# Protein abundance in wild-type Escherichia coli BW25113 growing in LB (1 to 247 of 1980)

Whole-cell proteome of the E. coli K-12 strain BW25113, grown at 37 °C in rich LB medium and harvested in mid-log phase. This wild-type strain carries the cryptic prophage CP4-57, which sits at the ssrA gene encoding tmRNA, the RNA that rescues stalled ribosomes by trans-translation.

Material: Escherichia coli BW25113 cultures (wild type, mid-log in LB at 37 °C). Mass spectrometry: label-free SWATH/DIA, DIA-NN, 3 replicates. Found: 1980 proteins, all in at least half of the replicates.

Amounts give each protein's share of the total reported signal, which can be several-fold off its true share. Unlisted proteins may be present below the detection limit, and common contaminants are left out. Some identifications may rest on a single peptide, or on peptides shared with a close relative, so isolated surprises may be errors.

tufA/tufB, Elongation factor Tu 1 [P0CE47] [4.1%]
rplL, Large ribosomal subunit protein bL12 [P0A7K2] [3.1%]
acpP, Acyl carrier protein [P0A6A8] [2.5%]
rplJ, Large ribosomal subunit protein uL10 [P0A7J3] [2.2%]
rplU, Large ribosomal subunit protein bL21 [P0AG48] [1.6%]
rpsJ, Small ribosomal subunit protein uS10 [P0A7R5] [1.6%]
rpsC, Small ribosomal subunit protein uS3 [P0A7V3] [1.5%]
rplD, Large ribosomal subunit protein uL4 [P60723] [1.4%]
gapA, Glyceraldehyde-3-phosphate dehydrogenase A [P0A9B2] [1.4%]
rplK, Large ribosomal subunit protein uL11 [P0A7J7] [1.3%]
rplE, Large ribosomal subunit protein uL5 [P62399] [1.3%]
rpsR, Small ribosomal subunit protein bS18 [P0A7T7] [1.3%]
rplX, Large ribosomal subunit protein uL24 [P60624] [1.2%]
ompA, Outer membrane protein A [P0A910] [1.2%]
rpsA, Small ribosomal subunit protein bS1 [P0AG67] [1.1%]
rplA, Large ribosomal subunit protein uL1 [P0A7L0] [1.1%]
rpsB, Small ribosomal subunit protein uS2 [P0A7V0] [1.1%]
rplF, Large ribosomal subunit protein uL6 [P0AG55] [1%]
cspE, Cold shock-like protein CspE [P0A972] [0.98%]
rplT, Large ribosomal subunit protein bL20 [P0A7L3] [0.97%]
rplQ, Large ribosomal subunit protein bL17 [P0AG44] [0.92%]
fusA, Elongation factor G [P0A6M8] [0.9%]
rplV, Large ribosomal subunit protein uL22 [P61175] [0.89%]
rpmD, Large ribosomal subunit protein uL30 [P0AG51] [0.86%]
cspC, Cold shock-like protein CspC [P0A9Y6] [0.84%]
hupA, DNA-binding protein HU-alpha [P0ACF0] [0.83%]
rpsL, Small ribosomal subunit protein uS12 [P0A7S3] [0.82%]
rplI, Large ribosomal subunit protein bL9 [P0A7R1] [0.8%]
rplC, Large ribosomal subunit protein uL3 [P60438] [0.79%]
rpsE, Small ribosomal subunit protein uS5 [P0A7W1] [0.78%]
rpsD, Small ribosomal subunit protein uS4 [P0A7V8] [0.78%]
rpsT, Small ribosomal subunit protein bS20 [P0A7U7] [0.77%]
rpsK, Small ribosomal subunit protein uS11 [P0A7R9] [0.76%]
tsf, Elongation factor Ts [P0A6P1] [0.72%]
aceE, Pyruvate dehydrogenase E1 component [P0AFG8] [0.72%]
rpsI, Small ribosomal subunit protein uS9 [P0A7X3] [0.71%]
rpmB, Large ribosomal subunit protein bL28 [P0A7M2] [0.71%]
groES, Co-chaperonin GroES [P0A6F9] [0.68%]
rpsG, Small ribosomal subunit protein uS7 [P02359] [0.65%]
rpsO, Small ribosomal subunit protein uS15 [P0ADZ4] [0.65%]
rplS, Large ribosomal subunit protein bL19 [P0A7K6] [0.65%]
rpsM, Small ribosomal subunit protein uS13 [P0A7S9] [0.63%]
groEL, Chaperonin GroEL [P0A6F5] [0.62%]
tig, Trigger factor [P0A850] [0.61%]
rplO, Large ribosomal subunit protein uL15 [P02413] [0.61%]
rpsQ, Small ribosomal subunit protein uS17 [P0AG63] [0.61%]
rplB, Large ribosomal subunit protein uL2 [P60422] [0.59%]
rpsU, Small ribosomal subunit protein bS21 [P68679] [0.58%]
rplM, Large ribosomal subunit protein uL13 [P0AA10] [0.57%]
eno, Enolase [P0A6P9] [0.55%]
rplP, Large ribosomal subunit protein uL16 [P0ADY7] [0.48%]
pgk, Phosphoglycerate kinase [P0A799] [0.46%]
fabA, 3-hydroxydecanoyl-[acyl-carrier-protein] dehydratase [P0A6Q3] [0.44%]
pflB, Formate acetyltransferase 1 [P09373] [0.42%]
sodB, Superoxide dismutase [Fe] [P0AGD3] [0.41%]
rpsS, Small ribosomal subunit protein uS19 [P0A7U3] [0.39%]
rpsN, Small ribosomal subunit protein uS14 [P0AG59] [0.38%]
rplN, Large ribosomal subunit protein uL14 [P0ADY3] [0.38%]
fbaA, Fructose-bisphosphate aldolase class 2 [P0AB71] [0.38%]
rplY, Large ribosomal subunit protein bL25 [P68919] [0.37%]
hns, DNA-binding protein H-NS [P0ACF8] [0.37%]
dnaK, Chaperone protein DnaK [P0A6Y8] [0.34%]
rpsF, Small ribosomal subunit protein bS6 [P02358] [0.34%]
grpE, Protein GrpE [P09372] [0.33%]
gatZ, D-tagatose-1,6-bisphosphate aldolase subunit GatZ [P0C8J8] [0.33%]
lpdA, Dihydrolipoyl dehydrogenase [P0A9P0] [0.33%]
yebC, Probable transcriptional regulatory protein YebC [P0A8A0] [0.32%]
rpmG, Large ribosomal subunit protein bL33 [P0A7N9] [0.31%]
ppa, Inorganic pyrophosphatase [P0A7A9] [0.3%]
atpA, ATP synthase subunit alpha [P0ABB0] [0.3%]
hupB, DNA-binding protein HU-beta [P0ACF4] [0.29%]
rpsH, Small ribosomal subunit protein uS8 [P0A7W7] [0.29%]
pykF, Pyruvate kinase I [P0AD61] [0.28%]
rpoA, DNA-directed RNA polymerase subunit alpha [P0A7Z4] [0.27%]
tpx, Thiol peroxidase [P0A862] [0.26%]
crr, PTS system glucose-specific EIIA component [P69783] [0.26%]
rpmC, Large ribosomal subunit protein uL29 [P0A7M6] [0.26%]
ompC, Outer membrane porin C [P06996] [0.25%]
grcA, Autonomous glycyl radical cofactor [P68066] [0.25%]
rpmE, Large ribosomal subunit protein bL31 [P0A7M9] [0.24%]
fabI, Enoyl-[acyl-carrier-protein] reductase [NADH] FabI [P0AEK4] [0.24%]
ahpC, Alkyl hydroperoxide reductase C [P0AE08] [0.24%]
fabB, 3-oxoacyl-[acyl-carrier-protein] synthase 1 [P0A953] [0.24%]
rpsP, Small ribosomal subunit protein bS16 [P0A7T3] [0.24%]
talB, Transaldolase B [P0A870] [0.23%]
gpmA, 2,3-bisphosphoglycerate-dependent phosphoglycerate mutase [P62707] [0.23%]
rpoC, DNA-directed RNA polymerase subunit beta' [P0A8T7] [0.23%]
adk, Adenylate kinase [P69441] [0.21%]
cspG/cspA, Cold shock-like protein CspG [P0A978] [0.21%]
mdh, Malate dehydrogenase [P61889] [0.21%]
ridA, 2-iminobutanoate/2-iminopropanoate deaminase [P0AF93] [0.21%]
rpoB, DNA-directed RNA polymerase subunit beta [P0A8V2] [0.2%]
rplR, Large ribosomal subunit protein uL18 [P0C018] [0.2%]
glpK, Glycerol kinase [P0A6F3] [0.2%]
deoD, Purine nucleoside phosphorylase DeoD-type [P0ABP8] [0.2%]
rpmH, Large ribosomal subunit protein bL34 [P0A7P5] [0.19%]
sodA, Superoxide dismutase [Mn] [P00448] [0.19%]
aceF, Dihydrolipoyllysine-residue acetyltransferase component of pyruvate dehydrogenase complex [P06959] [0.19%]
gatB, PTS system galactitol-specific EIIB component [P37188] [0.19%]
tnaA, Tryptophanase [P0A853] [0.19%]
gnd, 6-phosphogluconate dehydrogenase, decarboxylating [P00350] [0.18%]
gatY, D-tagatose-1,6-bisphosphate aldolase subunit GatY [P0C8J6] [0.18%]
tktA, Transketolase 1 [P27302] [0.18%]
pal, Peptidoglycan-associated lipoprotein [P0A912] [0.18%]
trxA, Thioredoxin 1 [P0AA25] [0.18%]
ackA, Acetate kinase [P0A6A3] [0.17%]
lysS/lysU, Lysine--tRNA ligase [P0A8N3] [0.17%]
tabA, Toxin-antitoxin biofilm protein TabA [P0AF96] [0.17%]
atpD, ATP synthase subunit beta [P0ABB4] [0.17%]
upp, Uracil phosphoribosyltransferase [P0A8F0] [0.16%]
rpmI, Large ribosomal subunit protein bL35 [P0A7Q1] [0.16%]
accB, Biotin carboxyl carrier protein of acetyl-CoA carboxylase [P0ABD8] [0.16%]
sucB, Dihydrolipoyllysine-residue succinyltransferase component of 2-oxoglutarate dehydrogenase complex [P0AFG6] [0.15%]
ndk, Nucleoside diphosphate kinase [P0A763] [0.15%]
narG, Respiratory nitrate reductase 1 alpha chain [P09152] [0.15%]
rbsB, Ribose import binding protein RbsB [P02925] [0.15%]
pheT, Phenylalanine--tRNA ligase beta subunit [P07395] [0.15%]
icd, Isocitrate dehydrogenase [NADP] [P08200] [0.15%]
infB, Translation initiation factor IF-2 [P0A705] [0.15%]
mglB, D-galactose/methyl-galactoside binding periplasmic protein MglB [P0AEE5] [0.14%]
cspA, Cold shock protein CspA [P0A9X9] [0.14%]
ptsI, Phosphoenolpyruvate-protein phosphotransferase [P08839] [0.14%]
purA, Adenylosuccinate synthetase [P0A7D4] [0.14%]
fabG, 3-oxoacyl-[acyl-carrier-protein] reductase FabG [P0AEK2] [0.14%]
malE, Maltose/maltodextrin-binding periplasmic protein [P0AEX9] [0.14%]
gatC, PTS system galactitol-specific EIIC component [P69831] [0.14%]
pnp, Polyribonucleotide nucleotidyltransferase [P05055] [0.13%]
serS, Serine--tRNA ligase [P0A8L1] [0.13%]
glpD, Aerobic glycerol-3-phosphate dehydrogenase [P13035] [0.13%]
treB, PTS system trehalose-specific EIIBC component [P36672] [0.12%]
efp, Elongation factor P [P0A6N4] [0.12%]
pyrG, CTP synthase [P0A7E5] [0.12%]
nusA, Transcription termination/antitermination protein NusA [P0AFF6] [0.12%]
slyD, FKBP-type peptidyl-prolyl cis-trans isomerase SlyD [P0A9K9] [0.12%]
fabZ, 3-hydroxyacyl-[acyl-carrier-protein] dehydratase FabZ [P0A6Q6] [0.12%]
frr, Ribosome-recycling factor [P0A805] [0.12%]
minD, Septum site-determining protein MinD [P0AEZ3] [0.12%]
tsx, Nucleoside-specific channel-forming protein Tsx [P0A927] [0.11%]
htpG, Chaperone protein HtpG [P0A6Z3] [0.11%]
slyB, Outer membrane lipoprotein SlyB [P0A905] [0.11%]
malP, Maltodextrin phosphorylase [P00490] [0.11%]
accC, Biotin carboxylase [P24182] [0.11%]
secB, Protein-export protein SecB [P0AG86] [0.11%]
gpmI, 2,3-bisphosphoglycerate-independent phosphoglycerate mutase [P37689] [0.11%]
mreB, Cell shape-determining protein MreB [P0A9X4] [0.11%]
aspS, Aspartate--tRNA ligase [P21889] [0.1%]
glpT, Glycerol-3-phosphate transporter [P08194] [0.1%]
glyS, Glycine--tRNA ligase beta subunit [P00961] [0.1%]
sucD, Succinate--CoA ligase [ADP-forming] subunit alpha [P0AGE9] [0.1%]
der, GTPase Der [P0A6P5] [0.1%]
sucC, Succinate--CoA ligase [ADP-forming] subunit beta [P0A836] [0.1%]
pykA, Pyruvate kinase II [P21599] [0.1%]
rpmF, Large ribosomal subunit protein bL32 [P0A7N4] [0.1%]
grxD, Glutaredoxin 4 [P0AC69] [0.1%]
asnS, Asparagine--tRNA ligase [P0A8M0] [0.1%]
prs, Ribose-phosphate pyrophosphokinase [P0A717] [0.1%]
aceA, Isocitrate lyase [P0A9G6] [0.1%]
guaB, Inosine-5'-monophosphate dehydrogenase [P0ADG7] [0.1%]
gyrA, DNA gyrase subunit A [P0AES4] [0.1%]
skp, Chaperone protein Skp [P0AEU7] [0.099%]
cydA, Cytochrome bd-I ubiquinol oxidase subunit 1 [P0ABJ9] [0.098%]
dksA, RNA polymerase-binding transcription factor DksA [P0ABS1] [0.096%]
eda, KHG/KDPG aldolase [P0A955] [0.094%]
secY, Protein translocase subunit SecY [P0AGA2] [0.094%]
fklB, FKBP-type 22 kDa peptidyl-prolyl cis-trans isomerase [P0A9L3] [0.092%]
hslU, ATP-dependent protease ATPase subunit HslU [P0A6H5] [0.092%]
ssb, Single-stranded DNA-binding protein [P0AGE0] [0.092%]
ppiB, Peptidyl-prolyl cis-trans isomerase B [P23869] [0.091%]
fis, DNA-binding protein Fis [P0A6R3] [0.09%]
maoP, Macrodomain Ori protein [P0ADN2] [0.088%]
cysK, Cysteine synthase A [P0ABK5] [0.087%]
gpt, Xanthine-guanine phosphoribosyltransferase [P0A9M5] [0.086%]
acnB, Aconitate hydratase B [P36683] [0.086%]
aspA, Aspartate ammonia-lyase [P0AC38] [0.086%]
gatA, PTS system galactitol-specific EIIA component [P69828] [0.086%]
gltA, Citrate synthase [P0ABH7] [0.086%]
rho, Transcription termination factor Rho [P0AG30] [0.086%]
leuS, Leucine--tRNA ligase [P07813] [0.086%]
pheS, Phenylalanine--tRNA ligase alpha subunit [P08312] [0.084%]
ftnA, Bacterial non-heme ferritin [P0A998] [0.083%]
srlD, Sorbitol-6-phosphate 2-dehydrogenase [P05707] [0.083%]
yajG, Uncharacterized lipoprotein YajG [P0ADA5] [0.083%]
glpQ, Glycerophosphodiester phosphodiesterase, periplasmic [P09394] [0.083%]
rfbB, dTDP-glucose 4,6-dehydratase 1 [P37759] [0.082%]
accD, Acetyl-coenzyme A carboxylase carboxyl transferase subunit beta [P0A9Q5] [0.081%]
clpB, Chaperone protein ClpB [P63284] [0.081%]
talA/talB, Transaldolase A [P0A867] [0.08%]
arcA, Aerobic respiration control protein ArcA [P0A9Q1] [0.08%]
infC, Translation initiation factor IF-3 [P0A707] [0.08%]
gcvH, Glycine cleavage system H protein [P0A6T9] [0.08%]
galU, UTP--glucose-1-phosphate uridylyltransferase [P0AEP3] [0.08%]
tpiA, Triosephosphate isomerase [P0A858] [0.079%]
nusG, Transcription termination/antitermination protein NusG [P0AFG0] [0.079%]
rpoZ, DNA-directed RNA polymerase subunit omega [P0A800] [0.079%]
pgi, Glucose-6-phosphate isomerase [P0A6T1] [0.079%]
glyA, Serine hydroxymethyltransferase [P0A825] [0.078%]
fabF, 3-oxoacyl-[acyl-carrier-protein] synthase 2 [P0AAI5] [0.077%]
atpG, ATP synthase gamma chain [P0ABA6] [0.077%]
recA, Protein RecA [P0A7G6] [0.076%]
alaS, Alanine--tRNA ligase [P00957] [0.076%]
clpX, ATP-dependent Clp protease ATP-binding subunit ClpX [P0A6H1] [0.076%]
pta, Phosphate acetyltransferase [P0A9M8] [0.076%]
glyQ, Glycine--tRNA ligase alpha subunit [P00960] [0.074%]
fumA, Fumarate hydratase class I, aerobic [P0AC33] [0.074%]
narH/narY, Respiratory nitrate reductase 1 beta chain [P11349] [0.074%]
glnA, Glutamine synthetase [P0A9C5] [0.073%]
infA, Translation initiation factor IF-1 [P69222] [0.073%]
metK, S-adenosylmethionine synthase [P0A817] [0.073%]
ychF, Ribosome-binding ATPase YchF [P0ABU2] [0.072%]
nanA, N-acetylneuraminate lyase [P0A6L4] [0.071%]
guaA, GMP synthase [glutamine-hydrolyzing] [P04079] [0.071%]
btsT, Pyruvate/proton symporter BtsT [P39396] [0.071%]
udp, Uridine phosphorylase [P12758] [0.071%]
ftsH, ATP-dependent zinc metalloprotease FtsH [P0AAI3] [0.071%]
oppA, Periplasmic oligopeptide-binding protein OppA [P23843] [0.07%]
fkpA, FKBP-type peptidyl-prolyl cis-trans isomerase FkpA [P45523] [0.068%]
dapD, 2,3,4,5-tetrahydropyridine-2,6-dicarboxylate N-succinyltransferase [P0A9D8] [0.067%]
adhE, Bifunctional aldehyde-alcohol dehydrogenase AdhE [P0A9Q7] [0.067%]
deaD, ATP-dependent RNA helicase DeaD [P0A9P6] [0.066%]
atpF, ATP synthase subunit b [P0ABA0] [0.065%]
rplW, Large ribosomal subunit protein uL23 [P0ADZ0] [0.065%]
fabD, Malonyl CoA-acyl carrier protein transacylase [P0AAI9] [0.065%]
bipA, Large ribosomal subunit assembly factor BipA [P0DTT0] [0.064%]
ahpF, Alkyl hydroperoxide reductase subunit F [P35340] [0.064%]
cyoA, Cytochrome bo(3) ubiquinol oxidase subunit 2 [P0ABJ1] [0.064%]
pepD, Cytosol non-specific dipeptidase [P15288] [0.063%]
ettA, Energy-dependent translational throttle protein EttA [P0A9W3] [0.062%]
katG, Catalase-peroxidase [P13029] [0.062%]
trxB, Thioredoxin reductase [P0A9P4] [0.062%]
sdaA/sdaB/tdcG, L-serine dehydratase 1 [P16095] [0.062%]
fabH, Beta-ketoacyl-[acyl-carrier-protein] synthase III [P0A6R0] [0.062%]
gmhA, Phosphoheptose isomerase [P63224] [0.062%]
kdsA, 2-dehydro-3-deoxyphosphooctonate aldolase [P0A715] [0.061%]
miaB, tRNA-2-methylthio-N(6)-dimethylallyladenosine synthase [P0AEI1] [0.061%]
thrS, Threonine--tRNA ligase [P0A8M3] [0.061%]
ompT, Protease 7 [P09169] [0.061%]
glnS, Glutamine--tRNA ligase [P00962] [0.06%]
valS, Valine--tRNA ligase [P07118] [0.06%]
lysU, Lysine--tRNA ligase, heat inducible [P0A8N5] [0.06%]
atpH, ATP synthase subunit delta [P0ABA4] [0.06%]
nfuA, Fe/S biogenesis protein NfuA [P63020] [0.059%]
hemL, Glutamate-1-semialdehyde 2,1-aminomutase [P23893] [0.059%]
nrdA, Ribonucleoside-diphosphate reductase 1 subunit alpha [P00452] [0.059%]
grxC, Glutaredoxin 3 [P0AC62] [0.059%]
nuoA, NADH-quinone oxidoreductase subunit A [P0AFC3] [0.059%]
dcrB, Inner membrane lipoprotein DcrB [P0AEE1] [0.059%]
rpmA, Large ribosomal subunit protein bL27 [P0A7L8] [0.059%]

Translation dominates the top of the list: elongation factor Tu, many ribosomal proteins, EF-G and EF-Ts, as expected for rapidly growing cells. Acyl carrier protein, the nucleoid protein HU-alpha, cold-shock proteins CspC and CspE, and glycolytic GAPDH and enolase are also among the most abundant.